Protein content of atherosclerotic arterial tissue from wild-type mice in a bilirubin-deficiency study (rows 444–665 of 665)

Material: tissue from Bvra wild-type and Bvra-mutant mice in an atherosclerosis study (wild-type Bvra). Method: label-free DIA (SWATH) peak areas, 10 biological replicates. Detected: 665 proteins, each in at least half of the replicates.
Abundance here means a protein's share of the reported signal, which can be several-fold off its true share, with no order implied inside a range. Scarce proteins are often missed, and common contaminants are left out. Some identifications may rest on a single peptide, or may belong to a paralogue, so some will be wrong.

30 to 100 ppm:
Acaa1a; Acly; Actr1a; Aldh6a1; Anxa11; Anxa7; Apoc3; Arcn1; Arpc1b; Asph; Atl3; Atp1a1; Bag3; Bsg; C1qc.
C4b; Ca1; Capn2; Cat; Cbx3; Chchd3; Ckap4; Col12a1; Col1a1; Col4a1; Col5a1; Copg1; Cttn; Cyb5b; Dab2.
Ddx3x; Ddx5; Dpep1; Dpt; Dusp3; Epdr1; Ephx2; Erp44; Esd; Ethe1; Fcer1g; Fermt3; Fh; Fis1; Flnb.
Ganab; Gm7324; Hdgfl3; Htra1; Idh3a; Igkv4-61; Igkv5-39; Immt; Kctd12; Kpnb1; Ldhb; Lmod1; Loxl1; Lrp1; Ltf.
Marcks; Mif; Mmp3; Mtatp8; Mustn1; Mvp; Myh10; Myo1c; Nans; Nap1l1; Ndufa10; Ndufs4; Ndufv2; Niban2; Nid1.
Ogdh; Ostf1; Pafah1b1; Parva; Pdlim7; Pepd; Pgm5; Ppp1r12a; Ppp1r12b; Prg4; Prkar1a; Psma5; Psmb3; Psmb8; Ptbp1.
Rab14; Rab21; Rab8b; Rack1; Rdx; Rhoa; Rpl35; Rpl7; Rps15a; Rps20; Rps21; Samhd1; Serbp1; Set; Slc4a1.
Slmap; Snrpd2; Snrpe; Sorbs2; Spr; Ssr4; Sucla2; Tns1; Tppp3; Tuba4a; Twf2; Ube2l3; Uggt1; Uqcr10; Uqcrc1.
Vps35; Xdh; Ywhab.

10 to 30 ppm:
Akap12; Anxa8; Arpc5l; Basp1; C9; Ccdc80; Cct6a; Cfb; Clic4.
Col4a2; Dclk1; Dhx9; Dnaja2; Dpp3; Dync1h1; Dync1i2; Echs1; Ecm1.
Eif2s1; Eln; Fbln1; Gars1; Gbp2; Glrx5; Hk1; Hnrnpab; Hsd17b10.
Hyou1; Ighv1-31; Igkc; Kars1; Kcnq2; Lama5; Lamb1; Ltbp1; Ltbp2.
Mbp; Mpz; Mtco2; Nceh1; Ndrg1; Ndufb10; Niban1; Nid2; Nucb2.
Oxct1; Ig kappa chain V-VI region NQ2-6.1 (P04945); Pcyox1; Pdxk; Pea15; Phb2; Psma3; Psmd3; Psmd7.
Rab2a; Rcn2; Rpl9-ps6; Rps17; Rps5; RTRAF; Septin7; Serpinf1; Sfpq.
Sgcd; Smtn; Snrpd1; Sptb; Srp14; Srsf3; Tmed10; Tpd52; Ugp2.
Vwa5a; Vwf.

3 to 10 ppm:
Ap2b1; Aprt; Aqp1; Atp6v1c1; Ddx1; Dpy30; Emilin1; Fbn1; Gstm2; Hadh; Lamb2; Lgmn; Nefm; Nol3; Plin2; Ppp1r7; Psap; Ptma.
Rims1; Rp1; Sdcbp; Spen; Srp72; Suclg1.

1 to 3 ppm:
Sh3bgrl3.